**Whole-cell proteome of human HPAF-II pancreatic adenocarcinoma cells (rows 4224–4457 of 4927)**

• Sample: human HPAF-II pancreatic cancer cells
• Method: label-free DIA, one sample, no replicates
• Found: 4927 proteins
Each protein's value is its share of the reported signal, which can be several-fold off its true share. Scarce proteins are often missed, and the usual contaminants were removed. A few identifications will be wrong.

• Phosphopantothenoylcysteine decarboxylase (PPCDC)	3.1 ppm
• Protein unc-93 homolog B1 (UNC93B1)	3.1 ppm
• Serine dehydratase-like (SDSL)	3.1 ppm
• Protein DPCD (DPCD)	3 ppm
• RNA-binding protein Musashi homolog 2 (MSI2)	3 ppm
• Alpha-N-acetylgalactosaminidase (NAGA)	3 ppm
• Serum response factor-binding protein 1 (SRFBP1)	3 ppm
• AT-rich interactive domain-containing protein 2 (ARID2)	3 ppm
• Mediator of RNA polymerase II transcription subunit 22 (MED22)	3 ppm
• Kelch-like ECH-associated protein 1 (KEAP1)	3 ppm
• Aldo-keto reductase family 1 member C2 (AKR1C2)	3 ppm
• Tetratricopeptide repeat protein 27 (TTC27)	3 ppm
• Tether containing UBX domain for GLUT4 (ASPSCR1)	3 ppm
• Putative RNA-binding protein Luc7-like 1 (LUC7L)	3 ppm
• Ras GTPase-activating protein nGAP (RASAL2)	3 ppm
• Endonuclease G, mitochondrial (ENDOG)	3 ppm
• SOSS complex subunit C (INIP)	3 ppm
• Tenascin (TNC)	3 ppm
• Copine-8 (CPNE8)	3 ppm
• Serine/threonine-protein kinase MRCK alpha (CDC42BPA)	2.9 ppm
• Arpin (ARPIN)	2.9 ppm
• DnaJ homolog subfamily B member 4 (DNAJB4)	2.9 ppm
• Isobutyryl-CoA dehydrogenase, mitochondrial (ACAD8)	2.9 ppm
• Zinc finger MYM-type protein 2 (ZMYM2)	2.9 ppm
• Pleckstrin homology-like domain family A member 2 (PHLDA2)	2.9 ppm
• ATP-dependent translocase ABCB1 (ABCB1)	2.9 ppm
• Dynactin subunit 5 (DCTN5)	2.9 ppm
• Structural maintenance of chromosomes protein 6 (SMC6)	2.9 ppm
• Vacuolar-sorting protein SNF8 (SNF8)	2.9 ppm
• NEDD8 ultimate buster 1 (NUB1)	2.9 ppm
• Unconventional myosin-IXb (MYO9B)	2.9 ppm
• Centrosomal protein of 41 kDa (CEP41)	2.9 ppm
• Follistatin-related protein 1 (FSTL1)	2.9 ppm
• Intraflagellar transport protein 27 homolog (IFT27)	2.9 ppm
• Tetratricopeptide repeat protein 38 (TTC38)	2.9 ppm
• Ganglioside GM2 activator (GM2A)	2.9 ppm
• Lethal(2) giant larvae protein homolog 1 (LLGL1)	2.9 ppm
• COMM domain-containing protein 10 (COMMD10)	2.9 ppm
• SUZ RNA-binding domain-containing (SZRD1)	2.9 ppm
• Proteasomal ATPase-associated factor 1 (PAAF1)	2.9 ppm
• Serine/threonine-protein kinase 38-like (STK38L)	2.9 ppm
• Gem-associated protein 6 (GEMIN6)	2.9 ppm
• Neurofibromin (NF1)	2.9 ppm
• Major facilitator superfamily domain-containing protein 10 (MFSD10)	2.9 ppm
• Rho GTPase-activating protein 45 (ARHGAP45)	2.9 ppm
• Collagen alpha-3(VI) chain (COL6A3)	2.9 ppm
• Glycerol-3-phosphate acyltransferase 4 (GPAT4)	2.9 ppm
• Ras-related protein Rab-8B (RAB8B)	2.9 ppm
• Inositol hexakisphosphate and diphosphoinositol-pentakisphosphate kinase 2 (PPIP5K2)	2.9 ppm
• Major facilitator superfamily domain-containing protein 6 (MFSD6)	2.9 ppm
• Mitochondrial import inner membrane translocase subunit Tim23 (TIMM23)	2.8 ppm
• G-protein coupled receptor-associated protein LMBRD2 (LMBRD2)	2.8 ppm
• NHL repeat-containing protein 3 (NHLRC3)	2.8 ppm
• STARD3 N-terminal-like protein (STARD3NL)	2.8 ppm
• Protein PALS1 (PALS1)	2.8 ppm
• Kinesin-like protein KIF1B (KIF1B)	2.8 ppm
• Sororin (CDCA5)	2.8 ppm
• G patch domain-containing protein 4 (GPATCH4)	2.8 ppm
• Anthrax toxin receptor 2 (ANTXR2)	2.8 ppm
• Collagen alpha-1(XII) chain (COL12A1)	2.8 ppm
• N-acylneuraminate-9-phosphatase (NANP)	2.8 ppm
• Beta-2-syntrophin (SNTB2)	2.8 ppm
• Transmembrane protease serine 4 (TMPRSS4)	2.8 ppm
• Dynamin-binding protein (DNMBP)	2.8 ppm
• Complex I intermediate-associated protein 30, mitochondrial (NDUFAF1)	2.8 ppm
• Prolyl endopeptidase-like (PREPL)	2.8 ppm
• STING ER exit protein (STEEP1)	2.7 ppm
• Myocyte-specific enhancer factor 2D (MEF2D)	2.7 ppm
• Alpha-galactosidase A (GLA)	2.7 ppm
• ETS-related transcription factor Elf-1 (ELF1)	2.7 ppm
• Coiled-coil domain-containing protein 134 (CCDC134)	2.7 ppm
• Protein Hook homolog 1 (HOOK1)	2.7 ppm
• Integrator complex subunit 14 (INTS14)	2.7 ppm
• Protein AAR2 homolog (AAR2)	2.7 ppm
• ER membrane protein complex subunit 10 (EMC10)	2.7 ppm
• Spermatogenesis-defective protein 39 homolog (VIPAS39)	2.7 ppm
• Protein SAAL1 (SAAL1)	2.7 ppm
• Dual specificity mitogen-activated protein kinase kinase 4 (MAP2K4)	2.7 ppm
• Protein FAM177A1 (FAM177A1)	2.7 ppm
• RWD domain-containing protein 4 (RWDD4)	2.7 ppm
• ETS-related transcription factor Elf-3 (ELF3)	2.7 ppm
• Dimethyladenosine transferase 1, mitochondrial (TFB1M)	2.7 ppm
• Leucine-rich repeat and calponin homology domain-containing protein 4 (LRCH4)	2.7 ppm
• Formylglycine-generating enzyme (SUMF1)	2.7 ppm
• Peptidyl-prolyl cis-trans isomerase FKBP14 (FKBP14)	2.6 ppm
• Charged multivesicular body protein 7 (CHMP7)	2.6 ppm
• Glutaminyl-peptide cyclotransferase-like protein (QPCTL)	2.6 ppm
• Integrator complex subunit 4 (INTS4)	2.6 ppm
• BOS complex subunit NOMO1 (NOMO1)	2.6 ppm
• Zinc finger CCCH-type antiviral protein 1-like (ZC3HAV1L)	2.6 ppm
• Zinc finger matrin-type protein 2 (ZMAT2)	2.6 ppm
• Rho guanine nucleotide exchange factor 6 (ARHGEF6)	2.6 ppm
• Microtubule-associated protein tau (MAPT)	2.6 ppm
• Ubiquilin-4 (UBQLN4)	2.6 ppm
• Nuclear receptor corepressor 2 (NCOR2)	2.6 ppm
• Insulin-like growth factor-binding protein 1 (IGFBP1)	2.6 ppm
• Tubulin-specific chaperone C (TBCC)	2.6 ppm
• Cytochrome c oxidase assembly protein COX16 homolog, mitochondrial (COX16)	2.6 ppm
• Collagen alpha-1(III) chain (COL3A1)	2.6 ppm
• (3R)-3-hydroxyacyl-CoA dehydrogenase (HSD17B8)	2.6 ppm
• Dedicator of cytokinesis protein 1 (DOCK1)	2.6 ppm
• Tuftelin (TUFT1)	2.5 ppm
• Protein disulfide isomerase CRELD1 (CRELD1)	2.5 ppm
• Golgi SNAP receptor complex member 2 (GOSR2)	2.5 ppm
• Ribosome production factor 1 (RPF1)	2.5 ppm
• TATA-box-binding protein (TBP)	2.5 ppm
• Anion exchange protein 2 (SLC4A2)	2.5 ppm
• Nucleoside diphosphate kinase 6 (NME6)	2.5 ppm
• MAP kinase-activated protein kinase 2 (MAPKAPK2)	2.5 ppm
• Trophoblast glycoprotein (TPBG)	2.5 ppm
• A-kinase anchor protein 17A (AKAP17A)	2.5 ppm
• Methylglutaconyl-CoA hydratase, mitochondrial (AUH)	2.5 ppm
• Proto-oncogene vav (VAV1)	2.5 ppm
• Zinc finger protein 787 (ZNF787)	2.5 ppm
• Arginine/serine-rich protein PNISR (PNISR)	2.5 ppm
• Syntaxin-17 (STX17)	2.5 ppm
• tRNA (34-2'-O)-methyltransferase regulator WDR6 (WDR6)	2.5 ppm
• Translocating chain-associated membrane protein 2 (TRAM2)	2.5 ppm
• Mediator of RNA polymerase II transcription subunit 15 (MED15)	2.5 ppm
• Glutathione S-transferase theta-2 (GSTT2)	2.5 ppm
• Neurabin-2 (PPP1R9B)	2.5 ppm
• Plasminogen activator inhibitor 1 (SERPINE1)	2.5 ppm
• Dedicator of cytokinesis protein 6 (DOCK6)	2.5 ppm
• Ankyrin repeat domain-containing protein 17 (ANKRD17)	2.5 ppm
• COUP transcription factor 2 (NR2F2)	2.5 ppm
• Cyclin-dependent kinase 16 (CDK16)	2.5 ppm
• AMP deaminase 3 (AMPD3)	2.5 ppm
• E3 ubiquitin-protein ligase NEDD4-like (NEDD4L)	2.5 ppm
• Selenoprotein F (SELENOF)	2.4 ppm
• WD repeat-containing protein 70 (WDR70)	2.4 ppm
• Segment polarity protein dishevelled homolog DVL-2 (DVL2)	2.4 ppm
• E3 ubiquitin-protein ligase RBBP6 (RBBP6)	2.4 ppm
• InaD-like protein (PATJ)	2.4 ppm
• Serine/threonine-protein kinase N1 (PKN1)	2.4 ppm
• Mothers against decapentaplegic homolog 9 (SMAD9)	2.4 ppm
• DNA replication complex GINS protein PSF3 (GINS3)	2.4 ppm
• DNA replication complex GINS protein SLD5 (GINS4)	2.4 ppm
• Coiled-coil domain-containing protein 93 (CCDC93)	2.4 ppm
• Dystrophin (DMD)	2.4 ppm
• Major prion protein (PRNP)	2.4 ppm
• Bridging integrator 3 (BIN3)	2.4 ppm
• Nucleolar MIF4G domain-containing protein 1 (NOM1)	2.4 ppm
• Intermembrane lipid transfer protein VPS13C (VPS13C)	2.4 ppm
• Putative heat shock protein HSP 90-alpha A4 (HSP90AA4P)	2.4 ppm
• Dihydropyrimidine dehydrogenase [NADP(+)] (DPYD)	2.4 ppm
• ATP-dependent RNA helicase DHX8 (DHX8)	2.4 ppm
• Regulation of nuclear pre-mRNA domain-containing protein 2 (RPRD2)	2.4 ppm
• Rhophilin-2 (RHPN2)	2.4 ppm
• Solute carrier family 12 member 7 (SLC12A7)	2.4 ppm
• Cyclic AMP-responsive element-binding protein 1 (CREB1)	2.4 ppm
• 7-methylguanosine phosphate-specific 5'-nucleotidase (NT5C3B)	2.3 ppm
• Mitochondrial potassium channel ATP-binding subunit (ABCB8)	2.3 ppm
• GDP-Man:Man(3)GlcNAc(2)-PP-Dol alpha-1,2-mannosyltransferase (ALG11)	2.3 ppm
• Death-associated protein kinase 3 (DAPK3)	2.3 ppm
• Serine/threonine-protein kinase RIO3 (RIOK3)	2.3 ppm
• Abasic site processing protein HMCES (HMCES)	2.3 ppm
• Soluble calcium-activated nucleotidase 1 (CANT1)	2.3 ppm
• Coagulation factor XI (F11)	2.3 ppm
• Nucleoside diphosphate kinase homolog 7 (NME7)	2.3 ppm
• Eukaryotic translation initiation factor 5A-2 (EIF5A2)	2.3 ppm
• Lysine-rich nucleolar protein 1 (KNOP1)	2.3 ppm
• 5-oxoprolinase (OPLAH)	2.3 ppm
• Interleukin-13 receptor subunit alpha-2 (IL13RA2)	2.3 ppm
• Integrin beta-3 (ITGB3)	2.3 ppm
• Glutamine amidotransferase-like class 1 domain-containing protein 1 (GATD1)	2.3 ppm
• Multivesicular body subunit 12A (MVB12A)	2.3 ppm
• Protein sprouty homolog 2 (SPRY2)	2.3 ppm
• Phosphorylase b kinase regulatory subunit beta (PHKB)	2.3 ppm
• Protein FAM83D (FAM83D)	2.3 ppm
• Cytochrome P450 4F12 (CYP4F12)	2.3 ppm
• E3 ubiquitin-protein ligase Midline-1 (MID1)	2.3 ppm
• Ras-related protein Rab-43 (RAB43)	2.2 ppm
• GPALPP motifs-containing protein 1 (GPALPP1)	2.2 ppm
• TATA element modulatory factor (TMF1)	2.2 ppm
• Protein O-glucosyltransferase 2 (POGLUT2)	2.2 ppm
• Protein IMPACT (IMPACT)	2.2 ppm
• Insulin-like growth factor 1 receptor (IGF1R)	2.2 ppm
• Very long chain fatty acid elongase 5 (ELOVL5)	2.2 ppm
• UAP56-interacting factor (FYTTD1)	2.2 ppm
• Coiled-coil domain-containing protein 91 (CCDC91)	2.2 ppm
• Mapk-regulated corepressor-interacting protein 1 (MCRIP1)	2.2 ppm
• MHC class II regulatory factor RFX1 (RFX1)	2.2 ppm
• LIM domain-containing protein 1 (LIMD1)	2.2 ppm
• Histone H1.2 (H1-2)	2.2 ppm
• Tyrosine-protein kinase Yes (YES1)	2.2 ppm
• High mobility group nucleosome-binding domain-containing protein 5 (HMGN5)	2.2 ppm
• Coiled-coil domain-containing protein 71L (CCDC71L)	2.2 ppm
• Rab11 family-interacting protein 5 (RAB11FIP5)	2.2 ppm
• Thioredoxin reductase-like selenoprotein T (SELENOT)	2.2 ppm
• Xyloside xylosyltransferase 1 (XXYLT1)	2.2 ppm
• Vesicle transport protein USE1 (USE1)	2.2 ppm
• TOX high mobility group box family member 4 (TOX4)	2.2 ppm
• Sterol O-acyltransferase 1 (SOAT1)	2.2 ppm
• Zinc finger CCHC domain-containing protein 3 (ZCCHC3)	2.1 ppm
• E3 ubiquitin-protein ligase ARIH2 (ARIH2)	2.1 ppm
• tRNA-splicing endonuclease subunit Sen15 (TSEN15)	2.1 ppm
• Microtubule cross-linking factor 1 (MTCL1)	2.1 ppm
• Magnesium transporter NIPA1 (NIPA1)	2.1 ppm
• RNA-binding motif protein, X-linked 2 (RBMX2)	2.1 ppm
• Metalloreductase STEAP3 (STEAP3)	2.1 ppm
• ADP-ribosylation factor GTPase-activating protein 3 (ARFGAP3)	2.1 ppm
• Rho guanine nucleotide exchange factor 10-like protein (ARHGEF10L)	2.1 ppm
• Acyl-CoA dehydrogenase family member 10 (ACAD10)	2.1 ppm
• Bcl-2-like protein 15 (BCL2L15)	2.1 ppm
• Striatin-interacting protein 2 (STRIP2)	2.1 ppm
• Protein FAM118B (FAM118B)	2.1 ppm
• Uncharacterized protein FLJ45252 (Q6ZSR9)	2.1 ppm
• Kin of IRRE-like protein 1 (KIRREL1)	2.1 ppm
• Epoxide hydrolase 4 (EPHX4)	2.1 ppm
• Ubiquitin carboxyl-terminal hydrolase 28 (USP28)	2.1 ppm
• Integrator complex subunit 11 (INTS11)	2.1 ppm
• Metalloproteinase inhibitor 2 (TIMP2)	2.1 ppm
• Zinc finger protein 280C (ZNF280C)	2.1 ppm
• DNA-binding protein REPIN1 (REPIN1)	2.1 ppm
• ATP-dependent RNA helicase DHX33 (DHX33)	2.1 ppm
• Trafficking protein particle complex subunit 2-like protein (TRAPPC2L)	2.1 ppm
• [F-actin]-monooxygenase MICAL2 (MICAL2)	2.1 ppm
• Telomerase protein component 1 (TEP1)	2.1 ppm
• Beta-catenin-interacting protein 1 (CTNNBIP1)	2.1 ppm
• Branched-chain alpha-ketoacid dehydrogenase kinase (BCKDK)	2.1 ppm
• MAP kinase-activated protein kinase 3 (MAPKAPK3)	2.1 ppm
• Transcription initiation factor TFIID subunit 6 (TAF6)	2.1 ppm
• Adenylyl cyclase-associated protein 2 (CAP2)	2.1 ppm
• Uncharacterized protein KIAA2013 (KIAA2013)	2 ppm
• Phosphatidylinositol 4-kinase beta (PI4KB)	2 ppm
• Ras-related protein Rap-2c (RAP2C)	2 ppm
• TELO2-interacting protein 2 (TTI2)	2 ppm
• Ribosome biogenesis protein NOP53 (NOP53)	2 ppm
• Interleukin-1 receptor-associated kinase 1 (IRAK1)	2 ppm
• DNA primase large subunit (PRIM2)	2 ppm
• Chromatin assembly factor 1 subunit B (CHAF1B)	2 ppm
• Nebulette (NEBL)	2 ppm
• Structural maintenance of chromosomes protein 1B (SMC1B)	2 ppm
• SLIT-ROBO Rho GTPase-activating protein 2 (SRGAP2)	2 ppm